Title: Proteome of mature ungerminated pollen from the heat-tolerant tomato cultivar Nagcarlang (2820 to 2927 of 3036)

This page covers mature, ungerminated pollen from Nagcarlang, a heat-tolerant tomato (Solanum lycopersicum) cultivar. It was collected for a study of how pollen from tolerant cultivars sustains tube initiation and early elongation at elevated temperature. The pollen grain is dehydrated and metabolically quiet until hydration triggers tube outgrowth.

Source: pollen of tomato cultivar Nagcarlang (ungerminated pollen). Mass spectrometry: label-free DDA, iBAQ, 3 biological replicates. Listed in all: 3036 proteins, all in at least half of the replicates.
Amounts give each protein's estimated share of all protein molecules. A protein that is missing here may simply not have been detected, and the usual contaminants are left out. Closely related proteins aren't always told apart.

{"rank": 2820, "gene or accession": "Solyc04g080730.3.1mitogen-activatedprote", "accession": "Solyc04g080730.3.1mitogen-activatedprote", "protein": "Solyc04g080730.3.1 mitogen-activated protein kinase 9", "organism": "", "abundance (ppm)": 3}
{"rank": 2821, "gene or accession": "LE_TR13362_c0_g1_i1_g.43141", "accession": "A0A1J3HBB6", "protein": "Solyc02g085810.3.1 HEAT repeat-containing protein 5B (AHRD V3.3 *** A0A1J3HBB6_NOCCA)", "organism": "Noccaea caerulescens", "abundance (ppm)": 3}
{"rank": 2822, "gene or accession": "A0A2G3ATQ7", "accession": "A0A2G3ATQ7", "protein": "Solyc09g097880.4.1 DNA topoisomerase (AHRD V3.3 *** A0A2G3ATQ7_CAPCH)", "organism": "", "abundance (ppm)": 2.9}
{"rank": 2823, "gene or accession": "Solyc01g091910.4.1phospholipasePLDb2", "accession": "Solyc01g091910.4.1phospholipasePLDb2", "protein": "Solyc01g091910.4.1 phospholipase PLDb2", "organism": "", "abundance (ppm)": 2.9}
{"rank": 2824, "gene or accession": "Solyc06g054590.3.1transmembraneprotein(A", "accession": "Solyc06g054590.3.1transmembraneprotein(A", "protein": "Solyc06g054590.3.1 transmembrane protein (AHRD V3.3 *-* AT5G09270.2)", "organism": "", "abundance (ppm)": 2.9}
{"rank": 2825, "gene or accession": "At1g18270", "accession": "Q8VYC5", "protein": "Solyc03g118640.3.1 Ketose-bisphosphate aldolase class-II family protein (AHRD V3.3 *** Q8VYC5_ARATH)", "organism": "Arabidopsis thaliana", "abundance (ppm)": 2.9}
{"rank": 2826, "gene or accession": "LOC109000362", "accession": "A0A2I4FM60", "protein": "Solyc09g066140.3.1 myosin-binding protein 1-like (AHRD V3.3 *-* A0A2I4FM60_9ROSI)", "organism": "Juglans regia", "abundance (ppm)": 2.9}
{"rank": 2827, "gene or accession": "Solyc05g054940.3.1Nitrilase-likeprotein.", "accession": "Solyc05g054940.3.1Nitrilase-likeprotein.", "protein": "Solyc05g054940.3.1 Nitrilase-like protein.1", "organism": "", "abundance (ppm)": 2.9}
{"rank": 2828, "gene or accession": "MA16_Dca009692", "accession": "A0A2I0VQH4", "protein": "Solyc03g034200.3.1 KH domain-containing protein (AHRD V3.3 *** A0A2I0VQH4_9ASPA)", "organism": "Dendrobium catenatum", "abundance (ppm)": 2.9}
{"rank": 2829, "gene or accession": "A0A2G3D189", "accession": "A0A2G3D189", "protein": "Solyc03g123910.3.1 Kelch repeat-containing protein (AHRD V3.3 *** A0A2G3D189_CAPCH)", "organism": "", "abundance (ppm)": 2.9}
{"rank": 2830, "gene or accession": "CQW23_28542", "accession": "A0A2G2VGT7", "protein": "Solyc12g042430.2.1 Inositol polyphosphate multikinase (AHRD V3.3 *** A0A2G2VGT7_CAPBA)", "organism": "Capsicum baccatum", "abundance (ppm)": 2.9}
{"rank": 2831, "gene or accession": "Solyc01g106580.4.1transmembraneproteinCh", "accession": "Solyc01g106580.4.1transmembraneproteinCh", "protein": "", "organism": "", "abundance (ppm)": 2.9}
{"rank": 2832, "gene or accession": "Solyc04g077560.3.1CW7(AHRDV3.3***AT1G595", "accession": "Solyc04g077560.3.1CW7(AHRDV3.3***AT1G595", "protein": "Solyc04g077560.3.1 CW7 (AHRD V3.3 *** AT1G59520.1)", "organism": "", "abundance (ppm)": 2.9}
{"rank": 2833, "gene or accession": "A0A2G3CX51", "accession": "A0A2G3CX51", "protein": "Solyc03g083280.4.1 Pentatricopeptide repeat-containing protein (AHRD V3.3 *** A0A2G3CX51_CAPCH)", "organism": "", "abundance (ppm)": 2.8}
{"rank": 2834, "gene or accession": "At3g04700", "accession": "Q9SR04", "protein": "Solyc01g097180.2.1 At3g04700 (AHRD V3.3 *** Q9SR04_ARATH)", "organism": "Arabidopsis thaliana", "abundance (ppm)": 2.8}
{"rank": 2835, "gene or accession": "T459_23988", "accession": "A0A1U8E4Q4", "protein": "Solyc12g006000.1.1 Clathrin coat assembly protein (AHRD V3.3 *** A0A1U8E4Q4_CAPAN)", "organism": "Capsicum annuum", "abundance (ppm)": 2.8}
{"rank": 2836, "gene or accession": "HTR12A", "accession": "A1BPL5", "protein": "Solyc01g095650.4.1 Histone H3 (AHRD V3.3 *** A1BPL5_ARAHH)", "organism": "Arabidopsis halleri", "abundance (ppm)": 2.8}
{"rank": 2837, "gene or accession": "Solyc06g071100.4.1plasmamembraneH+-ATPas", "accession": "Solyc06g071100.4.1plasmamembraneH+-ATPas", "protein": "Solyc06g071100.4.1 plasma membrane H+-ATPase", "organism": "", "abundance (ppm)": 2.8}
{"rank": 2838, "gene or accession": "Solyc03g120300.3.1CASC3/BarentszeIF4AIII", "accession": "Solyc03g120300.3.1CASC3/BarentszeIF4AIII", "protein": "Solyc03g120300.3.1 CASC3/Barentsz eIF4AIII binding protein (AHRD V3.3 *-* AT1G80000.3)", "organism": "", "abundance (ppm)": 2.8}
{"rank": 2839, "gene or accession": "CQW23_06986", "accession": "A0A2G2X4U9", "protein": "Solyc03g095720.3.1 Transcription elongation factor TFIIS (AHRD V3.3 *** A0A2G2X4U9_CAPBA)", "organism": "Capsicum baccatum", "abundance (ppm)": 2.8}
{"rank": 2840, "gene or accession": "A0A2G3A937", "accession": "A0A2G3A937", "protein": "Solyc02g079170.3.1 External alternative NAD(P)H-ubiquinone oxidoreductase B1, mitochondrial (AHRD V3.3 *** A0A2G3A937_CAPAN)", "organism": "Capsicum annuum", "abundance (ppm)": 2.7}
{"rank": 2841, "gene or accession": "A0A1U8G491", "accession": "A0A1U8G491", "protein": "Solyc09g092530.4.1 Protein TIC 22-like, chloroplastic (AHRD V3.3 *** A0A1U8G491_CAPAN)", "organism": "Capsicum annuum", "abundance (ppm)": 2.7}
{"rank": 2842, "gene or accession": "A0A1Y1HYH4", "accession": "A0A1Y1HYH4", "protein": "Solyc03g071560.4.1 RNA-binding protein (AHRD V3.3 *-* A0A1Y1HYH4_KLENI)", "organism": "Klebsormidium nitens", "abundance (ppm)": 2.7}
{"rank": 2843, "gene or accession": "A0A2G3DHG5", "accession": "A0A2G3DHG5", "protein": "Solyc01g068120.5.1 Pectinesterase (AHRD V3.11 *-* tr", "organism": "", "abundance (ppm)": 2.7}
{"rank": 2844, "gene or accession": "CTI12_AA485750", "accession": "A0A2U1LH94", "protein": "Solyc07g042160.3.1 Pectin lyase-like superfamily protein (AHRD V3.3 *** A0A2U1LH94_ARTAN)", "organism": "Artemisia annua", "abundance (ppm)": 2.7}
{"rank": 2845, "gene or accession": "A0A1U8FPI3", "accession": "A0A1U8FPI3", "protein": "Solyc02g090360.3.1 L-ascorbate oxidase-like protein (AHRD V3.3 *** A0A1U8FPI3_CAPAN)", "organism": "Capsicum annuum", "abundance (ppm)": 2.6}
{"rank": 2846, "gene or accession": "CTI12_AA064000", "accession": "A0A2U1Q7S8", "protein": "Solyc07g043570.3.1 NAD(P)-linked oxidoreductase superfamily protein (AHRD V3.3 *** A0A2U1Q7S8_ARTAN)", "organism": "Artemisia annua", "abundance (ppm)": 2.6}
{"rank": 2847, "gene or accession": "LC_TR1528_c0_g1_i1_g.5159", "accession": "A0A1J3EL91", "protein": "Solyc03g033470.3.1 Calmodulin-lysine N-methyltransferase (AHRD V3.3 *** A0A1J3EL91_NOCCA)", "organism": "Noccaea caerulescens", "abundance (ppm)": 2.6}
{"rank": 2848, "gene or accession": "CTI12_AA254460", "accession": "A0A2U1NKT5", "protein": "Solyc08g081640.3.1 Transducin/WD40 repeat-like superfamily protein (AHRD V3.3 *** A0A2U1NKT5_ARTAN)", "organism": "Artemisia annua", "abundance (ppm)": 2.6}
{"rank": 2849, "gene or accession": "CTI12_AA028360", "accession": "A0A2U1QHW6", "protein": "Solyc08g066180.3.1 Haloacid dehalogenase-like hydrolase family protein (AHRD V3.3 *** A0A2U1QHW6_ARTAN)", "organism": "Artemisia annua", "abundance (ppm)": 2.6}
{"rank": 2850, "gene or accession": "A0A2I4FN79", "accession": "A0A2I4FN79", "protein": "Solyc11g062310.2.1 proteasome-associated protein ECM29 homolog (AHRD V3.3 *** A0A2I4FN79_9ROSI)", "organism": "", "abundance (ppm)": 2.5}
{"rank": 2851, "gene or accession": "Solyc01g009030.5.1dgd1suppressor1Chr5:39", "accession": "Solyc01g009030.5.1dgd1suppressor1Chr5:39", "protein": "", "organism": "", "abundance (ppm)": 2.5}
{"rank": 2852, "gene or accession": "CTI12_AA126530", "accession": "A0A2U1PPT0", "protein": "Solyc05g056270.3.1 Phosphoenolpyruvate carboxylase family protein (AHRD V3.3 *** A0A2U1PPT0_ARTAN)", "organism": "Artemisia annua", "abundance (ppm)": 2.5}
{"rank": 2853, "gene or accession": "Solyc12g088830.3.1ProteinWEAKCHLOROPLAST", "accession": "Solyc12g088830.3.1ProteinWEAKCHLOROPLAST", "protein": "Solyc12g088830.3.1 Protein WEAK CHLOROPLAST MOVEMENT UNDER BLUE LIGHT.1", "organism": "", "abundance (ppm)": 2.5}
{"rank": 2854, "gene or accession": "Solyc07g041180.4.1proteinPLASTIDMOVEMENT", "accession": "Solyc07g041180.4.1proteinPLASTIDMOVEMENT", "protein": "Solyc07g041180.4.1 protein PLASTID MOVEMENT IMPAIRED 1-RELATED.1", "organism": "", "abundance (ppm)": 2.5}
{"rank": 2855, "gene or accession": "Solyc06g036290.3.1heatshockprotein90", "accession": "Solyc06g036290.3.1heatshockprotein90", "protein": "Solyc06g036290.3.1 heat shock protein 90", "organism": "", "abundance (ppm)": 2.5}
{"rank": 2856, "gene or accession": "A0A2G3CAN3", "accession": "A0A2G3CAN3", "protein": "Solyc06g074700.4.1 SRSF protein kinase 2 (AHRD V3.3 *** A0A2G3CAN3_CAPCH)", "organism": "", "abundance (ppm)": 2.5}
{"rank": 2857, "gene or accession": "S8C6K2", "accession": "S8C6K2", "protein": "Solyc11g066100.2.1 Heat shock protein 70 (AHRD V3.3 *** S8C6K2_9LAMI)", "organism": "Genlisea aurea", "abundance (ppm)": 2.5}
{"rank": 2858, "gene or accession": "LOC100192575", "accession": "B4FBV2", "protein": "Solyc05g018130.3.1 2-oxoglutarate (2OG) and Fe(II)-dependent oxygenase superfamily protein (AHRD V3.3 *** B4FBV2_MAIZE)", "organism": "Zea mays", "abundance (ppm)": 2.5}
{"rank": 2859, "gene or accession": "CQW23_16476", "accession": "A0A2G2WB21", "protein": "Solyc07g007430.3.1 S-acyltransferase (AHRD V3.3 *** A0A2G2WB21_CAPBA)", "organism": "Capsicum baccatum", "abundance (ppm)": 2.5}
{"rank": 2860, "gene or accession": "Solyc03g082490.4.1RNApolymeraseIIdegrada", "accession": "Solyc03g082490.4.1RNApolymeraseIIdegrada", "protein": "Solyc03g082490.4.1 RNA polymerase II degradation factor (AHRD V3.3 *** AT5G53620.3)", "organism": "", "abundance (ppm)": 2.5}
{"rank": 2861, "gene or accession": "At2g36360", "accession": "F4IMW1", "protein": "Solyc11g007320.2.1 Galactose oxidase/kelch repeat superfamily protein (AHRD V3.3 *** F4IMW1_ARATH)", "organism": "Arabidopsis thaliana", "abundance (ppm)": 2.4}
{"rank": 2862, "gene or accession": "LOC109013211", "accession": "A0A2I4H3P3", "protein": "Solyc03g083430.3.1 splicing factor SF3a60 homolog (AHRD V3.3 *** A0A2I4H3P3_9ROSI)", "organism": "Juglans regia", "abundance (ppm)": 2.4}
{"rank": 2863, "gene or accession": "CTI12_AA007280", "accession": "A0A2U1QNC4", "protein": "Solyc02g071330.4.1 SH3 domain-containing protein (AHRD V3.3 *** A0A2U1QNC4_ARTAN)", "organism": "Artemisia annua", "abundance (ppm)": 2.4}
{"rank": 2864, "gene or accession": "T459_26433", "accession": "A0A2G2YNJ1", "protein": "Solyc10g080750.3.1 Phosphatidylinositol 4-phosphate 5-kinase (AHRD V3.3 *** A0A2G2YNJ1_CAPAN)", "organism": "Capsicum annuum", "abundance (ppm)": 2.4}
{"rank": 2865, "gene or accession": "At4g18180", "accession": "F4JQS2", "protein": "Solyc01g066070.3.1 Pectin lyase-like superfamily protein (AHRD V3.3 *** F4JQS2_ARATH)", "organism": "Arabidopsis thaliana", "abundance (ppm)": 2.4}
{"rank": 2866, "gene or accession": "A0A2G3AF80", "accession": "A0A2G3AF80", "protein": "Solyc08g007110.4.1 Regulator of nonsense transcripts.1", "organism": "Capsicum annuum", "abundance (ppm)": 2.4}
{"rank": 2867, "gene or accession": "CFOL_v3_27618", "accession": "A0A1Q3CVA6", "protein": "Solyc06g083710.3.1 DENN domain-containing protein (AHRD V3.3 *** A0A1Q3CVA6_CEPFO)", "organism": "Cephalotus follicularis", "abundance (ppm)": 2.4}
{"rank": 2868, "gene or accession": "Solyc01g058140.3.1beta-glycosidase2", "accession": "Solyc01g058140.3.1beta-glycosidase2", "protein": "Solyc01g058140.3.1 beta-glycosidase 2", "organism": "", "abundance (ppm)": 2.4}
{"rank": 2869, "gene or accession": "Solyc11g020040.2.1heatshockprotein70", "accession": "Solyc11g020040.2.1heatshockprotein70", "protein": "Solyc11g020040.2.1 heat shock protein 70", "organism": "", "abundance (ppm)": 2.4}
{"rank": 2870, "gene or accession": "LOC108985831", "accession": "A0A2I4E332", "protein": "Solyc05g025510.3.1 WD repeat-containing protein 26-like (AHRD V3.3 *** A0A2I4E332_9ROSI)", "organism": "Juglans regia", "abundance (ppm)": 2.4}
{"rank": 2871, "gene or accession": "At4g32990", "accession": "A0A1P8B6P4", "protein": "Solyc09g074400.3.1 Transducin/WD40 repeat-like superfamily protein (AHRD V3.3 *** A0A1P8B6P4_ARATH)", "organism": "Arabidopsis thaliana", "abundance (ppm)": 2.4}
{"rank": 2872, "gene or accession": "T459_04826", "accession": "A0A1U8FK60", "protein": "Solyc02g067980.3.1 Serine/threonine protein phosphatase 2A regulatory subunit (AHRD V3.3 *** A0A1U8FK60_CAPAN)", "organism": "Capsicum annuum", "abundance (ppm)": 2.4}
{"rank": 2873, "gene or accession": "T459_26716", "accession": "A0A2G2YBZ5", "protein": "Solyc05g008180.3.1 Nicotinate-nucleotide pyrophosphorylase [carboxylating] (AHRD V3.3 *** A0A2G2YBZ5_CAPAN)", "organism": "Capsicum annuum", "abundance (ppm)": 2.3}
{"rank": 2874, "gene or accession": "DCL2a", "accession": "A0A159UTQ7", "protein": "Solyc06g048960.5.1 Endoribonuclease Dicer 2a (AHRD V3.11 *** tr", "organism": "Solanum lycopersicum", "abundance (ppm)": 2.3}
{"rank": 2875, "gene or accession": "Solyc02g082280.3.1Traffickingproteinpart", "accession": "Solyc02g082280.3.1Traffickingproteinpart", "protein": "Solyc02g082280.3.1 Trafficking protein particle complex subunit .1", "organism": "", "abundance (ppm)": 2.3}
{"rank": 2876, "gene or accession": "Solyc02g093790.3.1alpha/beta-Hydrolasess", "accession": "Solyc02g093790.3.1alpha/beta-Hydrolasess", "protein": "Solyc02g093790.3.1 alpha/beta-Hydrolases superfamily protein (AHRD V3.3 *** AT3G27320.1)", "organism": "", "abundance (ppm)": 2.3}
{"rank": 2877, "gene or accession": "CTI12_AA203550", "accession": "A0A2U1P1I6", "protein": "Solyc02g087580.3.1 Actin cross-linking (AHRD V3.3 *** A0A2U1P1I6_ARTAN)", "organism": "Artemisia annua", "abundance (ppm)": 2.3}
{"rank": 2878, "gene or accession": "BVC80_8199g14", "accession": "A0A200QK79", "protein": "Solyc07g065510.4.1 RNA recognition motif domain (AHRD V3.3 *-* A0A200QK79_9MAGN)", "organism": "Macleaya cordata", "abundance (ppm)": 2.3}
{"rank": 2879, "gene or accession": "SAMTL", "accession": "Q8VZP7", "protein": "Solyc04g050040.3.1 Mitochondrial substrate carrier family protein (AHRD V3.3 *** Q8VZP7_ARATH)", "organism": "Arabidopsis thaliana", "abundance (ppm)": 2.3}
{"rank": 2880, "gene or accession": "Solyc10g009490.2.1PAP/OA.1", "accession": "Solyc10g009490.2.1PAP/OA.1", "protein": "Solyc10g009490.2.1 PAP/OA.1", "organism": "", "abundance (ppm)": 2.3}
{"rank": 2881, "gene or accession": "At1g48090", "accession": "A0A1P8AMQ8", "protein": "Solyc09g009370.4.1 Calcium-dependent lipid-binding family protein (AHRD V3.3 *-* A0A1P8AMQ8_ARATH)", "organism": "Arabidopsis thaliana", "abundance (ppm)": 2.3}
{"rank": 2882, "gene or accession": "PDR12", "accession": "C8CA13", "protein": "Solyc05g053600.3.1 Pleiotropic drug resistance protein (AHRD V3.3 *** C8CA13_CUCSA)", "organism": "Cucumis sativus", "abundance (ppm)": 2.3}
{"rank": 2883, "gene or accession": "LOC109021549", "accession": "A0A2I4HUE3", "protein": "Solyc05g009290.4.1 protein FLX-like 3 (AHRD V3.3 *** A0A2I4HUE3_9ROSI)", "organism": "Juglans regia", "abundance (ppm)": 2.3}
{"rank": 2884, "gene or accession": "MP_TR26680_c0_g1_i1_g.78062", "accession": "A0A1J3J1R1", "protein": "Solyc01g057840.3.1 Nuclear export mediator factor Nemf (AHRD V3.3 *** A0A1J3J1R1_NOCCA)", "organism": "Noccaea caerulescens", "abundance (ppm)": 2.2}
{"rank": 2885, "gene or accession": "At4g11800", "accession": "F4JPS4", "protein": "Solyc04g079300.3.1 Calcineurin-like metallo-phosphoesterase superfamily protein (AHRD V3.3 *** F4JPS4_ARATH)", "organism": "Arabidopsis thaliana", "abundance (ppm)": 2.2}
{"rank": 2886, "gene or accession": "TorRG33x02_053230", "accession": "A0A2P5FMT7", "protein": "Solyc05g013730.3.1 O-fucosyltransferase (AHRD V3.3 *** A0A2P5FMT7_TREOI)", "organism": "Trema orientale", "abundance (ppm)": 2.2}
{"rank": 2887, "gene or accession": "CQW23_24383", "accession": "A0A2G2VUQ8", "protein": "Solyc10g083920.2.1 Serine/threonine protein phosphatase 2A regulatory subunit (AHRD V3.3 *** A0A2G2VUQ8_CAPBA)", "organism": "Capsicum baccatum", "abundance (ppm)": 2.2}
{"rank": 2888, "gene or accession": "T459_32055", "accession": "A0A2G2Y364", "protein": "Solyc01g104950.5.1 Beta-D-xylosidase 4 (AHRD V3.11 *** tr", "organism": "Capsicum annuum", "abundance (ppm)": 2.2}
{"rank": 2889, "gene or accession": "Solyc03g098240.3.1glutamatedecarboxylase", "accession": "Solyc03g098240.3.1glutamatedecarboxylase", "protein": "Solyc03g098240.3.1 glutamate decarboxylase", "organism": "", "abundance (ppm)": 2.2}
{"rank": 2890, "gene or accession": "Solyc01g104510.3.1WD-40repeatprotein", "accession": "Solyc01g104510.3.1WD-40repeatprotein", "protein": "Solyc01g104510.3.1 WD-40 repeat protein", "organism": "", "abundance (ppm)": 2.2}
{"rank": 2891, "gene or accession": "CQW23_01448", "accession": "A0A2G2XNL5", "protein": "Solyc01g109960.3.1 SUMO-activating enzyme subunit 2 (AHRD V3.3 *** A0A2G2XNL5_CAPBA)", "organism": "Capsicum baccatum", "abundance (ppm)": 2.1}
{"rank": 2892, "gene or accession": "MA16_Dca001083", "accession": "A0A2I0WLE3", "protein": "Solyc07g007210.3.1 Elongation factor 2 (AHRD V3.3 *** A0A2I0WLE3_9ASPA)", "organism": "Dendrobium catenatum", "abundance (ppm)": 2.1}
{"rank": 2893, "gene or accession": "Solyc02g082260.3.13-hydroxy-3-methylglut", "accession": "Solyc02g082260.3.13-hydroxy-3-methylglut", "protein": "Solyc02g082260.3.1 3-hydroxy-3-methylglutaryl CoA reductase", "organism": "", "abundance (ppm)": 2.1}
{"rank": 2894, "gene or accession": "T459_32141", "accession": "A0A1U8E9F6", "protein": "Solyc01g111530.3.1 E3 ubiquitin-protein ligase UPL3 (AHRD V3.3 *** A0A1U8E9F6_CAPAN)", "organism": "Capsicum annuum", "abundance (ppm)": 2.1}
{"rank": 2895, "gene or accession": "pntp201", "accession": "Q6UN75", "protein": "Solyc01g005510.3.1 L-ascorbate oxidase homolog (AHRD V3.3 *** Q6UN75_TOBAC)", "organism": "Nicotiana tabacum", "abundance (ppm)": 2.1}
{"rank": 2896, "gene or accession": "CTI12_AA556500", "accession": "A0A2U1KWG5", "protein": "Solyc04g076350.1.1 Kinase interacting (KIP1-like) family protein (AHRD V3.3 *-* A0A2U1KWG5_ARTAN)", "organism": "Artemisia annua", "abundance (ppm)": 2.1}
{"rank": 2897, "gene or accession": "Solyc07g066170.4.1WPPdomain-interactingp", "accession": "Solyc07g066170.4.1WPPdomain-interactingp", "protein": "Solyc07g066170.4.1 WPP domain-interacting protein", "organism": "", "abundance (ppm)": 2.1}
{"rank": 2898, "gene or accession": "A0A2G3ATT0", "accession": "A0A2G3ATT0", "protein": "Solyc10g055450.2.1 E3 ubiquitin-protein ligase UPL3 (AHRD V3.3 *** A0A2G3ATT0_CAPCH)", "organism": "", "abundance (ppm)": 2.1}
{"rank": 2899, "gene or accession": "T459_04614", "accession": "A0A1U8FJL4", "protein": "Solyc02g065080.4.1 Phosphoglycerate mutase-like protein 4 (AHRD V3.11 *** tr", "organism": "Capsicum annuum", "abundance (ppm)": 2.1}
{"rank": 2900, "gene or accession": "Solyc07g064910.3.1EHdomain-containingpro", "accession": "Solyc07g064910.3.1EHdomain-containingpro", "protein": "Solyc07g064910.3.1 EH domain-containing protein.1", "organism": "", "abundance (ppm)": 2.1}
{"rank": 2901, "gene or accession": "TIN1", "accession": "Q84JN2", "protein": "Protein TUNICAMYCIN INDUCED 1", "organism": "Arabidopsis thaliana", "abundance (ppm)": 2}
{"rank": 2902, "gene or accession": "Solyc01g079250.3.1RNAhelicaseDEAH-box2", "accession": "Solyc01g079250.3.1RNAhelicaseDEAH-box2", "protein": "Solyc01g079250.3.1 RNA helicase DEAH-box2", "organism": "", "abundance (ppm)": 2}
{"rank": 2903, "gene or accession": "ure", "accession": "Q93WI8", "protein": "Solyc05g014970.3.1 Urease (AHRD V3.3 *** Q93WI8_SOLTU)", "organism": "Solanum lycopersicum", "abundance (ppm)": 2}
{"rank": 2904, "gene or accession": "ISTL5", "accession": "F4ITF9", "protein": "Solyc07g032230.3.1 Regulator of Vps4 activity in the MVB pathway protein (AHRD V3.3 *-* F4ITF9_ARATH)", "organism": "Arabidopsis thaliana", "abundance (ppm)": 2}
{"rank": 2905, "gene or accession": "Solyc02g014310.4.1glycinerichproteinX556", "accession": "Solyc02g014310.4.1glycinerichproteinX556", "protein": "Solyc02g014310.4.1 glycine rich protein X55695", "organism": "", "abundance (ppm)": 2}
{"rank": 2906, "gene or accession": "MP_TR16120_c0_g1_i1_g.45799", "accession": "A0A1J3JAU9", "protein": "Solyc08g075160.3.1 Bifunctional purine biosynthesis protein PurH (AHRD V3.3 *** A0A1J3JAU9_NOCCA)", "organism": "Noccaea caerulescens", "abundance (ppm)": 2}
{"rank": 2907, "gene or accession": "CTI12_AA141300", "accession": "A0A2U1PKA1", "protein": "Solyc01g010820.3.1 Cullin (AHRD V3.3 *** A0A2U1PKA1_ARTAN)", "organism": "Artemisia annua", "abundance (ppm)": 2}
{"rank": 2908, "gene or accession": "A0A2G2XZJ1", "accession": "A0A2G2XZJ1", "protein": "Solyc06g082150.4.1 6-phosphofructo-2-kinase/fructose-2, 6-bisphosphatase (AHRD V3.3 *** A0A2G2XZJ1_CAPAN)", "organism": "Capsicum annuum", "abundance (ppm)": 2}
{"rank": 2909, "gene or accession": "Solyc10g012410.3.1ribosomalRNAsmallsubun", "accession": "Solyc10g012410.3.1ribosomalRNAsmallsubun", "protein": "Solyc10g012410.3.1 ribosomal RNA small subunit methyltransferase G (AHRD V3.3 *** AT2G45990.2)", "organism": "", "abundance (ppm)": 2}
{"rank": 2910, "gene or accession": "CQW23_26722", "accession": "A0A2G2VPN6", "protein": "Solyc04g049770.4.1 Regulator of nonsense transcripts UPF2 (AHRD V3.3 *** A0A2G2VPN6_CAPBA)", "organism": "Capsicum baccatum", "abundance (ppm)": 2}
{"rank": 2911, "gene or accession": "Solyc04g015400.3.1GDSLesterase/lipase(AH", "accession": "Solyc04g015400.3.1GDSLesterase/lipase(AH", "protein": "Solyc04g015400.3.1 GDSL esterase/lipase (AHRD V3.3 *** AT1G11320.1)", "organism": "", "abundance (ppm)": 1.9}
{"rank": 2912, "gene or accession": "A0A2G2V0H4", "accession": "A0A2G2V0H4", "protein": "Solyc11g062070.3.1 Outer envelope protein 80, chloroplastic (AHRD V3.3 *** A0A2G2V0H4_CAPBA)", "organism": "Capsicum baccatum", "abundance (ppm)": 1.9}
{"rank": 2913, "gene or accession": "A0A2I4GPP6", "accession": "A0A2I4GPP6", "protein": "Solyc07g037950.1.1 ectonucleotide pyrophosphatase/phosphodiesterase family member 3 (AHRD V3.3 *** A0A2I4GPP6_9ROSI)", "organism": "Juglans regia", "abundance (ppm)": 1.9}
{"rank": 2914, "gene or accession": "Solyc09g005910.4.1Phosphatidatephosphata", "accession": "Solyc09g005910.4.1Phosphatidatephosphata", "protein": "Solyc09g005910.4.1 Phosphatidate phosphatase PA.1", "organism": "", "abundance (ppm)": 1.9}
{"rank": 2915, "gene or accession": "CFOL_v3_14818", "accession": "A0A1Q3BTQ2", "protein": "Solyc05g015920.3.1 GYF domain-containing protein (AHRD V3.3 *** A0A1Q3BTQ2_CEPFO)", "organism": "Cephalotus follicularis", "abundance (ppm)": 1.9}
{"rank": 2916, "gene or accession": "A0A2G3C5I7", "accession": "A0A2G3C5I7", "protein": "Solyc06g050550.4.1 Sorting nexin 2A (AHRD V3.3 *** A0A2G3C5I7_CAPCH)", "organism": "", "abundance (ppm)": 1.9}
{"rank": 2917, "gene or accession": "CQW23_07228", "accession": "A0A2G2X5L7", "protein": "Solyc12g011420.2.1 C2 domain-containing protein (AHRD V3.3 *** A0A2G2X5L7_CAPBA)", "organism": "Capsicum baccatum", "abundance (ppm)": 1.9}
{"rank": 2918, "gene or accession": "CFOL_v3_13775", "accession": "A0A1Q3BQE0", "protein": "Solyc04g080240.4.1 GYF domain-containing protein (AHRD V3.3 *-* A0A1Q3BQE0_CEPFO)", "organism": "Cephalotus follicularis", "abundance (ppm)": 1.9}
{"rank": 2919, "gene or accession": 11414583, "accession": "G7JS84", "protein": "Solyc10g085050.3.1 GDP-fucose O-fucosyltransferase-like protein (AHRD V3.3 *** G7JS84_MEDTR)", "organism": "Medicago truncatula", "abundance (ppm)": 1.9}
{"rank": 2920, "gene or accession": "BVC80_8535g9", "accession": "A0A200PQB7", "protein": "Solyc10g047000.2.1 WD40 repeat (AHRD V3.3 *** A0A200PQB7_9MAGN)", "organism": "Macleaya cordata", "abundance (ppm)": 1.9}
{"rank": 2921, "gene or accession": "A0A2G3DBG2", "accession": "A0A2G3DBG2", "protein": "Solyc08g080030.4.1 Glyoxylate/hydroxypyruvate reductase HPR3 (AHRD V3.3 *** A0A2G3DBG2_CAPCH)", "organism": "", "abundance (ppm)": 1.9}
{"rank": 2922, "gene or accession": "A0A2G3CUE6", "accession": "A0A2G3CUE6", "protein": "Solyc12g019860.2.1 CCR4-NOT transcription complex subunit 3 (AHRD V3.3 *** A0A2G3CUE6_CAPCH)", "organism": "", "abundance (ppm)": 1.8}
{"rank": 2923, "gene or accession": "A0A2G3BUU5", "accession": "A0A2G3BUU5", "protein": "Solyc01g103230.3.1 Non-lysosomal glucosylceramidase (AHRD V3.3 *** A0A2G3BUU5_CAPCH)", "organism": "", "abundance (ppm)": 1.8}
{"rank": 2924, "gene or accession": "A0A200QSW1", "accession": "A0A200QSW1", "protein": "Solyc01g101000.3.1 Protein kinase domain (AHRD V3.3 *** A0A200QSW1_9MAGN)", "organism": "Macleaya cordata", "abundance (ppm)": 1.8}
{"rank": 2925, "gene or accession": "LC_TR9509_c0_g1_i1_g.33755", "accession": "A0A1J3EQC8", "protein": "Solyc07g006190.3.1 5-nucleotidase domain-containing protein (AHRD V3.3 *** A0A1J3EQC8_NOCCA)", "organism": "Noccaea caerulescens", "abundance (ppm)": 1.8}
{"rank": 2926, "gene or accession": "MXA21.22", "accession": "F4KA45", "protein": "Solyc05g008910.3.1 Class I glutamine amidotransferase-like superfamily protein (AHRD V3.3 *-* F4KA45_ARATH)", "organism": "Arabidopsis thaliana", "abundance (ppm)": 1.8}
{"rank": 2927, "gene or accession": "T459_16484", "accession": "A0A2G2Z8U8", "protein": "Solyc06g043030.4.1 AP-3 complex subunit beta (AHRD V3.3 *** A0A2G2Z8U8_CAPAN)", "organism": "Capsicum annuum", "abundance (ppm)": 1.8}